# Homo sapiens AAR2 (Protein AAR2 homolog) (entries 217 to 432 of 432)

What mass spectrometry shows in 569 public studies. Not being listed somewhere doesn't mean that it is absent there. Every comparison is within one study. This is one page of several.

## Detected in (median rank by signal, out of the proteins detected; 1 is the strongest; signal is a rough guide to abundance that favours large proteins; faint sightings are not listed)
  PL-21 cells — #3300 of 5700 (1 study)
  organotypic epidermis — #3600 of 6700 (1 study)
  DLD-1 cells — #4200 of 8900 (3 studies, 3700 to 5000)
  TT cells — #4000 of 8100 (1 study)
  Panc 10.05 cells — #3300 of 5500 (1 study)
  cancer-associated fibroblasts — #3700 of 6700 (2 studies, 2900 to 4500)
  iPSC-derived astrocytes — #3800 of 6900 (2 studies)
  pancreatic duct-like organoids — #3200 of 5200 (2 studies, 2700 to 3700)
  NB4 cells — #3500 of 6000 (1 study)
  blastocyst — #3400 of 5800 (1 study)
  mesenchymal stem cells — #3900 of 7500 (1 study)
  LX-2 cells — #3900 of 7300 (2 studies, 3200 to 4600)
  medulloblastoma tumor — #4100 of 8300 (1 study)
  renal proximal tubular epithelial cells — #4000 of 7500 (1 study)
  skin tumor — #3700 of 6500 (1 study)
  143B cells — #3100 of 4500 (1 study)
  dermal fibroblasts — #3600 of 6100 (4 studies, 3000 to 5500)
  Huh7 cells (Homo sapiens with MERS coronavirus) — #3800 of 6900 (1 study)
  KM12 cells — #3800 of 6700 (1 study)
  skin — #3300 of 5200 (1 study)
  HFFF-TERT fibroblasts (Homo sapiens with Human betaherpesvirus 5) — #4100 of 7800 (1 study)
  ML-2 cells — #3500 of 5800 (1 study)
  OCI-Ly1 cells — #4100 of 7900 (1 study)
  HFFF-TERT fibroblasts — #3900 of 6900 (2 studies, 3800 to 3900)
  HFFF2 cells — #3800 of 6700 (1 study)
  skin fibroblasts — #4000 of 7300 (2 studies, 3900 to 4100)
  foreskin fibroblasts — #3200 of 4800 (1 study)
  NCI-H292 cells — #3600 of 6000 (1 study)
  hTERT RPE-1 cells — #4100 of 7800 (2 studies, 3600 to 4600)
  A549-ACE2 cells (Homo sapiens with Severe acute respiratory syndrome-related coronavirus) — #3500 of 5700 (1 study)
  CD8+ CAR-T cells — #3800 of 6400 (1 study)
  double-positive cells — #3600 of 5800 (1 study)
  EOL-1 cells — #3600 of 5900 (1 study)
  Huh7 cells (Homo sapiens with Severe acute respiratory syndrome coronavirus 2) — #4100 of 7600 (1 study)
  differentiated neural progenitor cells — #3600 of 5900 (1 study)
  SH-SY5Y cells — #4100 of 7500 (11 studies, middle half 3000 to 4400)
  HFFF-TERT fibroblasts (Homo sapiens with Vaccinia virus) — #4000 of 6900 (2 studies, 3900 to 4000)
  gastric cancer cell lines — #4100 of 7500 (1 study)
  Huh7 cells (Homo sapiens with SARS coronavirus) — #3800 of 6500 (1 study)
  SK-N-BE(2) cells (Homo sapiens with Human alphaherpesvirus 3) — #3600 of 5600 (1 study)
  ME-1 cells — #3600 of 5800 (1 study)
  iPSC-derived neuronal cells — #4200 of 7600 (1 study)
  AGS cells — #3900 of 6500 (2 studies, 3600 to 4200)
  KG-1 cells — #3700 of 6000 (1 study)
  neurons — #3700 of 5800 (1 study)
  NCI-H660 cells — #4700 of 9500 (1 study)
  SIG-M5 cells — #3700 of 5800 (1 study)
  OE33 cells — #3600 of 5500 (1 study)
  SUM159PT cells — #3600 of 5600 (5 studies, 3000 to 4200)
  BJ-5ta cells — #3900 of 6400 (1 study)
  K029A cells — #4000 of 6600 (1 study)
  RPMI-8226 cells — #3800 of 6200 (2 studies, 2800 to 4900)
  SK-OV-3 cells — #3400 of 4800 (1 study)
  placenta barrier model — #4100 of 7000 (1 study)
  cardiac organoids — #4000 of 6600 (1 study)
  MM6 cells — #3800 of 5900 (1 study)
  LNCaP cells — #4000 of 6700 (3 studies, 3000 to 4100)
  PLB-985 cells — #3800 of 5900 (1 study)
  OCI-AML5 cells — #3800 of 5900 (1 study)
  HEL92.1.7 cells — #3800 of 5800 (1 study)
  testis — #3800 of 5700 (1 study)
  iPSC-derived cardiomyocytes — #4000 of 6400 (2 studies, 3700 to 4300)
  KG-1a cells — #3800 of 6000 (1 study)
  induced neurons — #4300 of 7600 (3 studies, 2500 to 5600)
  iPSC-derived neural cells — #4500 of 8300 (1 study)
  soleus muscle — #3800 of 5800 (1 study)
  iPSC-derived cardiac cells — #4100 of 6800 (1 study)
  mobilized peripheral blood CD34+ cells — #4600 of 8300 (1 study)
  A549 cells (Homo sapiens with Influenza B virus) — #3700 of 5300 (1 study)
  SD-1 cells — #3800 of 5700 (1 study)
  PSN1 cells — #4700 of 8900 (1 study)
  GP2d cells — #4000 of 6200 (1 study)
  iPSC-derived astrocytes (Homo sapiens with JC polyomavirus) — #4400 of 7600 (1 study)
  Mono-Mac-6 cells — #3900 of 6000 (1 study)
  22Rv1 cells — #4100 of 6600 (2 studies, 3200 to 5100)
  leukemic stem/progenitor cells — #4500 of 7800 (1 study)
  bone marrow mesenchymal stem cells — #4300 of 7100 (1 study)
  iPSC-derived midbrain dopaminergic neurons — #4200 of 6800 (2 studies, 3900 to 4400)
  HL-60 cells — #3800 of 5700 (3 studies, 1900 to 3900)
  MEG-01 cells — #4400 of 7400 (1 study)
  A549-hACE2 cells (Homo sapiens with Severe acute respiratory syndrome coronavirus 2) — #4200 of 6700 (1 study)
  prostate cancer organoids — #4300 of 7100 (1 study)
  colon goblet cells — #4200 of 6800 (1 study)
  iPSC-derived retinal pigment epithelium — #4500 of 7600 (1 study)
  JeKo-1 cells — #3800 of 5500 (1 study)
  Hs 578T cells — #3800 of 5500 (1 study)
  SKM-1 cells — #4000 of 6000 (1 study)
  bone marrow mesenchymal stromal cells — #3900 of 5800 (1 study)
  MCF10A cells — #4400 of 7300 (4 studies, 3700 to 6000)
  Flp-In T-REx 293 cells — #4700 of 8300 (1 study)
  MDA-MB-468 cells — #4300 of 6700 (3 studies, 3400 to 4600)
  embryoid bodies — #4400 of 7200 (1 study)
  EBC-1 cells — #4400 of 7100 (1 study)
  liver sinusoidal endothelial cells — #4300 of 6800 (1 study)
  A549-hACE2 cells — #4300 of 6700 (1 study)
  osteosarcoma cells — #4500 of 7100 (1 study)
  IMR-90 cells — #4600 of 7500 (1 study)
  SET-2 cells — #4100 of 5900 (1 study)
  giant cell tumor of bone cells — #4500 of 7000 (1 study)
  1BR3-hTERT cells — #4600 of 7400 (1 study)
  ovarian clear cell carcinoma cells — #4200 of 6100 (1 study)
  thoracic aorta — #4400 of 6800 (1 study)
  tumor — #4300 of 6200 (1 study)
  jejunal mucosa — #4400 of 6400 (1 study)
  lentoid bodies — #5100 of 8700 (1 study)
  SaOS-2 cells — #4600 of 7000 (1 study)
  breast tumor — #4500 of 6700 (1 study)
  CD34+ hematopoietic stem/progenitor cells — #4600 of 7000 (1 study)
  umbilical vein endothelial cells — #4400 of 6500 (1 study)
  ovarian tumor — #5000 of 8100 (2 studies, 4200 to 5700)
  fibroblasts — #4800 of 7600 (1 study)
  osteoblasts — #4700 of 7100 (1 study)
  jejunal enteroids — #4600 of 6700 (1 study)
  ARPE-19 cells — #5100 of 8300 (1 study)
  THP-1 macrophages — #4700 of 7100 (1 study)
  H460 cells — #4500 of 6500 (1 study)
  MEL202 R625G-DEG cells — #5000 of 7900 (1 study)
  HUVEC — #4900 of 7500 (4 studies, 3100 to 5800)
  THP-1 macrophages (Homo sapiens with Vaccinia virus) — #4900 of 7200 (1 study)
  OV81.2 cells — #4900 of 7200 (1 study)
  WM239A cells — #5000 of 7200 (1 study)
  kidney tubular epithelial cells — #5600 of 9200 (1 study)
  brain endothelial cells — #5400 of 8500 (1 study)
  MCF7 and T47D cells — #5100 of 7400 (1 study)
  blood outgrowth endothelial cells — #5500 of 8300 (1 study)
  lung endothelial cells — #5500 of 8500 (1 study)
  kidney endothelial cells — #5500 of 8500 (1 study)
  liver endothelial cells — #5700 of 8400 (1 study)
  prefrontal cortex — #5800 of 8500 (1 study)
  aortic endothelial cells — #5900 of 8600 (1 study)
  cardiac endothelial cells — #5900 of 8400 (1 study)
  colorectal tumor — #6500 of 10000 (1 study)
  head and neck squamous cell carcinoma tumor — #6400 of 9200 (1 study)

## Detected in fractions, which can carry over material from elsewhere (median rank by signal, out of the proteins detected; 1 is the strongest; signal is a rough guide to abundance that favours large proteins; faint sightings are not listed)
  rhabdomyosarcoma cells, membranes — #1200 of 4500 (1 study)

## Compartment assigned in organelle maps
  cytosol — NCI-H1975 cells, HEK293 cells, iNeurons
  cytosol, including cytoskeleton — HCC827 cells, NCI-H322 cells

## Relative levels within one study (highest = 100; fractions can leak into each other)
  SK-MEL-3 cells 100, A375 cells 62, RPMI-7951 cells 58, SH-4 cells 47, down to G-361 cells 34
  COR-L24 cells 100, KYSE-270 cells 66, SU.86.86 cells 62, TT cells 29
  HEK293T cells 100, U2OS cells 95, HCT116 cells 75, RPE1 cells 50
  HuH-1 cells 100, HLF cells 99, HLE cells 98, HuH-6 cells 98, down to PLC/PRF/5 cells 50
  BLM cells 100, NCI-H2030 cells 89, NCI-H1975 cells 86, Jurkat cells 81, down to MCF7 cells 47
  AsPC-1 cells 100, PANC-1 cells 87, MIA PaCa-2 cells 81, HPAC cells 74, down to SW1990 cells 41
  HuH-1 cells 100, HLF cells 99, HLE cells 98, Huh-6 cells 97, down to PLC/PRF/5 cells 50
  fractions of HEK293T cells: whole 100, microsomes 100, REEP5-positive ER membrane vesicles 39

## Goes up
  human 22Rv1 prostate cancer cells | PeS-9 (4 µM, 48 h) vs DMSO vehicle | 1.7× (n=3)
  human A549 cells | NS1 G184R vs NS1 G184 virus (dsRNA-binding mutant, F103/M106 background) | 1.7× (n=6)
  surgically resected breast tissue from patients with triple-negative breast cancer | triple-negative breast tumor vs matched adjacent non-tumor tissue | 1.7× (n=9)
  primary normal human bronchial epithelial cells (NHBE) grown in culture | DZNep vs vehicle, mock-infected | 1.8× (n=6)
  primary normal human bronchial epithelial cells (NHBE) grown in culture | DZNep vs vehicle, SARS-CoV infected | 1.5× (n=6)
  cultured human cells | covalent PIN1 inhibitor CL41 vs DMSO | 1.3× (n=2)
  adipocytes differentiated in culture from stromal vascular fraction cells of human subcutaneous adipose tissue | rosiglitazone vs solvent control | 1.5× (n=7)
  crude chromatin fraction of human HEK293 cells | heat shock vs control | 2.7× (n=3)
  crude chromatin fraction of human HEK293 cells | heat shock followed by recovery vs control | 2× (n=3)
  human HEK293T cells | MG132 vs DMSO in complete medium | 2.5× (n=4)
  human HEK293T cells | MG132 vs DMSO in cysteine-free medium | 2.2× (n=4)
  human Huh7 hepatoma cells | MERS-CoV infection (24 h) vs mock | 1.5× (n=3)
  human induced pluripotent stem cells 201B7 vs human dermal fibroblasts HDF1388 in culture | iPSC 201B7 vs parental dermal fibroblasts | 1.9× (n=3)
  human K029A melanoma cells | chronic BRAF-inhibitor resistant vs parental, both DMSO-treated | 1.7× (n=3)
  liver tissue from patients with hepatocellular carcinoma | hepatocellular carcinoma tumor vs adjacent non-tumor tissue | 2.8× (n=124)
  early-stage non-small cell lung cancer tumours | large cell neuroendocrine carcinoma vs adenocarcinoma | 1.3× (n=10)
  human MDA-MB-435 cells | CPYPP (10 µM, 24 h) vs untreated | 3.4× (n=2)
  primary human myotubes differentiated in culture from skeletal muscle myoblasts in serum-free medium | day 10 vs day 1 of differentiation, with IGF1 | quantified only in +IGF1 day 10 (n=4)
  human PSN1 pancreatic cancer cells | JNJ-64619178 plus indisulam (96 h) vs DMSO | 1.7× (n=8)

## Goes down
  human 22Rv1 prostate cancer cells vs human RWPE-1 benign prostate epithelial cells | 22Rv1 prostate cancer cells vs benign RWPE-1 cells, both in MEM | 1.5× (n=3)
  human A1847 ovarian cancer cells | thalidomide-degrader-resistant vs parental | 2.2× (n=4)
  human A375 melanoma cells | vemurafenib (24 h) vs untreated | 1.5× (n=3)
  human A549 lung adenocarcinoma cells | bleomycin (60 ug/mL, 72 h) vs DMSO control | 1.5× (n=5)
  human A549 lung carcinoma cells | PRDX6 knockdown vs control siRNA | quantified only in Control (n=3)
  human HEK293T cells | DMAC1 knockout vs wild type | 1.6× (n=3)
  human HMC3 microglial cells | narciclasine (24 h) vs DMSO | 2.3× (n=3)
  human HMC3 microglial cells | Torin2 (24 h) vs DMSO | 1.9× (n=3)
  induced hepatocytes differentiated from human iPSCs in culture vs human induced pluripotent stem cells | induced hepatocytes vs iPSCs, both control | quantified only in iPSC control (n=5)
  day-12 induced neurons derived from human H9 embryonic stem cells | ATG12 knockout vs wild type | 1.4× (n=3)
  human iPSC-derived cardiomyocytes | day 60 vs day 5 of maturation, cTnC D65A mutant | 2× (n=3)
  human KOLF2.1J iPSCs differentiated into neurons in culture | day 7 of neuronal differentiation vs undifferentiated iPSCs | 2.3× (n=5)
  human KOLF2.1J iPSCs differentiated into neurons in culture | day 10 of neuronal differentiation vs undifferentiated iPSCs | 2.2× (n=5)
  human KOLF2.1J iPSCs differentiated into neurons in culture | day 14 of neuronal differentiation vs undifferentiated iPSCs | 2.4× (n=5)
  human KOLF2.1J iPSCs differentiated into neurons in culture | day 21 of neuronal differentiation vs undifferentiated iPSCs | 2.8× (n=5)
  human KOLF2.1J iPSCs differentiated into neurons in culture | day 28 of neuronal differentiation vs undifferentiated iPSCs | 4.5× (n=5)
  human Ff-I01 iPSCs differentiated into hepatocyte-like cells in 2D culture | day 7 of differentiation vs day 0 iPSCs | 1.4× (n=3)
  human Ff-I01 iPSCs differentiated into hepatocyte-like cells in 2D culture | day 9 of differentiation vs day 0 iPSCs | 1.8× (n=3)
  human Ff-I01 iPSCs differentiated into hepatocyte-like cells in 2D culture | day 11 of differentiation vs day 0 iPSCs | 2.2× (n=3)
  human Ff-I01 iPSCs differentiated into hepatocyte-like cells in 2D culture | day 13 of differentiation vs day 0 iPSCs | 2.8× (n=3); this study has 2 more such comparisons
  human K562 cells with SNORD127 gene inactivated | PMA vs untreated, in SNORD127-inactivated cells | 1.8× (n=3)
  human LNCaP prostate cancer cells vs human RWPE-1 benign prostate epithelial cells | LNCaP prostate cancer cells vs benign RWPE-1 cells, both in MEM | 1.8× (n=3)
  human LNCaP cells grown in charcoal-stripped serum medium | 10 nM R1881 vs ethanol vehicle | 1.7× (n=3)
  human MDA-MB-231 breast cancer cells | palbociclib (7 days) vs DMSO, in serum-containing medium | 1.9× (n=2)
  human MDA-MB-231 breast cancer cells | palbociclib (7 days) vs DMSO, serum-free medium for the last 24 h | 1.6× (n=3)
  human NCI-H1944 lung adenocarcinoma cells | IFN-γ (48 h) vs no IFN-γ, both with PTP4A1 siRNA | 1.3× (n=3)
  human PC3 cells | compound T (48 h) vs DMSO | 1.7× (n=3)
  human ReNcell neural stem cells differentiated into neurons | day 3 vs day 0 of neuronal induction, 2D culture | 1.5× (n=2)
  human ReNcell neural stem cells differentiated into neurons | day 8 vs day 0 of neuronal induction, 2D culture | 1.4× (n=2)
  human ReNcell neural stem cells differentiated into neurons | day 18 vs day 0 of neuronal induction, 2D culture | 1.5× (n=2)
  human ReNcell neural stem cells differentiated into neurons | day 18 vs day 0 of neuronal induction, 3D culture | 1.4× (n=2)
  human SH-SY5Y neuroblastoma cells | retinoic acid (7 days) vs vehicle | quantified only in vehicle 7 d (n=3)
  human SH-SY5Y neuroblastoma cells | FT671 vs DMSO, undifferentiated | 1.8× (n=3)
  human SH-SY5Y neuroblastoma cells | retinoic acid then retinoic acid plus TPA in 10% FBS for 6 days vs undifferentiated | 1.6× (n=3)
  human WI-38 fibroblast cells | aging vs control | 1.8×

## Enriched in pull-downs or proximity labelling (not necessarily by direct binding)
  anti-FLAG pull-downs from human 293FT cells | FLAG-SPSB1 pull-down vs empty vector pull-down | quantified only in SPSB1 bait (n=4)
  RIME pull-downs from human 42D enzalutamide-resistant prostate cancer cells | ARNTL pull-down vs IgG, enzalutamide-resistant 42D cells | quantified only in ARNTL 42D (n=4)
  anti-GFP pull-downs from human ERCC1-deficient cells expressing GFP constructs | GFP-ERCC1 R156W pull-down vs GFP alone, after UV | quantified only in R156W UV (n=4)
  streptavidin pull-downs of biotinylated proteins from human cells with doxycycline-inducible TurboID fusions | RAF1 catalytic domain-TurboID vs GFP-TurboID, both in full medium | 3.1× (n=3)
  streptavidin pull-downs of biotinylated proteins from human cells with doxycycline-inducible TurboID fusions | RAF1 catalytic domain-TurboID vs GFP-TurboID, both amino acid starved for 30 min | 2.2× (n=3)
  streptavidin pull-downs of BioID-labelled proteins from human Flp-In T-REx 293 cells | PIH1D1 BioID vs EGFP BioID, with FBS | 2.6× (n=3)
  streptavidin pull-downs of biotinylated proteins from human Flp-In T-REx 293 cells expressing FLAG-TurboID constructs | FLAG-TurboID-UPF1 vs FLAG-TurboID alone, in SMG7 knockout cells | quantified only in UPF1 SMG7 KO (n=3)
  Af1521 macrodomain pull-downs from human HEK293T cells expressing YFP-PARP14 vs empty control-bead pull-downs from human HEK293T cells expressing YFP-PARP14 | Af1521 beads vs empty beads, with wild-type PARP14 expressed | 2.2× (n=5, technical repeats)
  Af1521 macrodomain pull-downs from human HEK293T cells expressing YFP-PARP14 vs empty control-bead pull-downs from human HEK293T cells expressing YFP-PARP14 | Af1521 beads vs empty beads, with macrodomain 1 mutant PARP14 expressed | 2.6× (n=5, technical repeats)
  StcE E447D mucin pull-downs from human K562 leukemia cell lysate vs human K562 leukemia cell lysate | StcE E447D pull-down vs unenriched lysate | 8× (n=3)
  RIME pull-downs from human LNCaP prostate cancer cells | ARNTL pull-down vs IgG, cells in FBS | quantified only in ARNTL FBS (n=4)
  RIME pull-downs from human LNCaP prostate cancer cells | ARNTL pull-down vs IgG, cells treated with enzalutamide for 48 h | quantified only in ARNTL enzalutamide (n=4)
  anti-GFP pull-downs from human MDA-MB-231 breast cancer cells stably expressing GFP or GFP-PRICKLE1 | GFP-PRICKLE1 pull-down vs GFP alone | quantified only in GFP-PRICKLE1 (n=2)
  UV-crosslinked human neural progenitor cells (iPSC-derived) in probe pull-downs | circPDE4B probe pull-down vs scrambled probe pull-down | quantified only in circPDE4B probe (n=5)
  streptavidin pull-downs from human cells with doxycycline-induced NRAS Q61R expression after 14 days of senescence induction | 673A-MA probe pull-down vs DMSO no-probe control | quantified only in 673A-MA probe (n=4)
  streptavidin pull-downs from human RCC4 clear cell renal carcinoma cells expressing TurboID fusions | HILPDA-TurboID pull-down vs NES-TurboID pull-down | quantified only in HILPDA bait (n=2)
  biotin-neutravidin enrichments of photo-crosslinked, clicked proteins from human SJSA-1 osteosarcoma cells | probe PP-2 vs parent compound without probe | quantified only in probe (n=4)
  anti-GFP pull-downs from human U2OS cells | GFP-VPS4a pull-down vs GFP control pull-down | 7× (n=3)